# TFG Protein TFG isoform 1 in Macaca mulatta

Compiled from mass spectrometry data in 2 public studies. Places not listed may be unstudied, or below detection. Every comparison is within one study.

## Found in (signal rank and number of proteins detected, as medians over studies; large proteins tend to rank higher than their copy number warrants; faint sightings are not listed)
* pancreas  #700 of 5300 (1 study)
* hypothalamus  #940 of 6100 (1 study)
* uterus  #910 of 4800 (1 study)
* pituitary gland  #1100 of 7200 (1 study)
* kidney  #1100 of 5900 (1 study)
* superior temporal gyrus  #1100 of 6000 (1 study)
* duodenum  #1100 of 5900 (1 study)
* supramarginal gyrus  #1100 of 6200 (1 study)
* thyroid gland  #1100 of 5000 (1 study)
* adrenal gland  #1300 of 7100 (1 study)
* liver  #1100 of 4900 (1 study)
* dorsolateral prefrontal cortex  #540 of 1100 (1 study)
* frontal pole  #1300 of 6000 (1 study)
* fallopian tube  #1300 of 6400 (1 study)
* lung  #1400 of 6200 (1 study)
* cecum  #1400 of 6500 (1 study)
* hippocampus  #1400 of 5800 (1 study)
* stomach  #1500 of 6600 (1 study)
* femoral vein  #1100 of 3300 (1 study)
* femoral artery  #1100 of 3500 (1 study)
* primary visual cortex  #700 of 1200 (1 study)
* skin of back  #1500 of 5300 (1 study)
* carotid artery  #1400 of 4500 (1 study)
* entorhinal cortex  #780 of 1300 (1 study)
* facial skin  #1300 of 3400 (1 study)
* thymus  #2000 of 6800 (1 study)
* ovary  #1700 of 4400 (1 study)
* ileocecum  #2300 of 5300 (1 study)
* spleen  #2600 of 6400 (1 study)
* heart  #2100 of 3300 (1 study)
* aortic arch  #3100 of 4800 (1 study)